# RGS18 (Regulator of G-protein signaling 18), Homo sapiens [Q9NS28]

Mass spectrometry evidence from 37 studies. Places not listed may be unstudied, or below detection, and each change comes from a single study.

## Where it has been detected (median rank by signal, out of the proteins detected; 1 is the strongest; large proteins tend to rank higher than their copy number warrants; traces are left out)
• blood serum  #280 of 1300 (1 study)
• platelets  #480 of 3100 (7 studies, 270 to 690)
• B cells  #590 of 2000 (1 study)
• blood platelets  #600 of 1900 (3 studies, 350 to 770)
• naive B cells  #720 of 1800 (1 study)
• peripheral blood mononuclear cells  #1400 of 6100 (4 studies, 870 to 2000)
• CD8+ T cells  #900 of 2100 (1 study)
• monocytes  #1500 of 2900 (2 studies, 1100 to 1900)
• neutrophils  #1800 of 3900 (2 studies, 1100 to 2400)
• HEL cells  #2600 of 5500 (1 study)
• peripheral blood leukemia cells  #3100 of 5800 (1 study)
• pancreas  #3200 of 6200 (1 study)
• blood neutrophils  #2900 of 4200 (4 studies, 1800 to 3200)
• AML cells  #3600 of 6600 (1 study)
• OCI-AML3 cells  #3500 of 6000 (1 study)
• OCI-AML2 cells  #3600 of 6100 (1 study)
• OCI-AML5 cells  #3600 of 5900 (1 study)
• leukemic stem/progenitor cells  #4400 of 7800 (1 study)
• melanoma cells  #4700 of 7400 (1 study)
• U1 cells (Homo sapiens with Human immunodeficiency virus 1)  #4500 of 6400 (1 study)

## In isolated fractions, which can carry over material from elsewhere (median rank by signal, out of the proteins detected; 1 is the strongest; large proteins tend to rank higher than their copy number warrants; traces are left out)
• platelets, secretome  #550 of 1900 (1 study)

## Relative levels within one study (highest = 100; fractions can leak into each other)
• haematopoietic and lymphoid cancer cell lines 100, endometrium cancer cell lines 7, soft tissue cancer cell lines 5
• TALL-104 cells 100, MOLT-13 cells 93, COG-LL-332h cells 86, DND-41 cells 73, down to MOLT-3 cells 3

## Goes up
• activated platelet-rich plasma vs platelet-poor plasma [blood plasma fractions of elderly patients after depletion of abundant proteins]: 5.7× (n=32)
• DON plus prostratin vs untreated [human U937 promonocytic cells]: 1.4× (n=3)

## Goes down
• TGS1 knockdown vs control shRNA [human acute myeloid leukaemia cells]: 1.8× (n=3)
• 7 days storage vs immediate processing, citrate tube [large extracellular vesicles isolated from blood plasma of healthy adults]: 24× (n=3)
• COVID-19 patients vs healthy controls [high-abundance-protein-depleted serum from adult humans]: 1.4× (n=7)
• iPSC 201B7 vs parental dermal fibroblasts [human induced pluripotent stem cells 201B7 vs human dermal fibroblasts HDF1388 in culture]: quantified only in Fibroblasts (n=3)
• day 17 of differentiation vs day 0 [human induced pluripotent stem cells differentiated into keratinocytes in culture]: 1.7× (n=5)
• prostratin vs untreated [human U1 promonocytic cells latently infected with HIV-1]: 1.5× (n=3)

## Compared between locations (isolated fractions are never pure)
• CD8+ T cells vs B cells [Homo sapiens]: 1.7× lower (n=4)

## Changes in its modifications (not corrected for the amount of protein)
• S218 phosphorylation (Q9NS28): CRP-XL (10 µg/ml, 5 min) vs resting [washed blood platelets from healthy adult volunteers]: 1.6× lower (n=5)
• S49 phosphorylation (Q9NS28): CRP-XL (10 µg/ml, 5 min) vs resting [washed blood platelets from healthy adult volunteers]: 1.9× higher (n=5)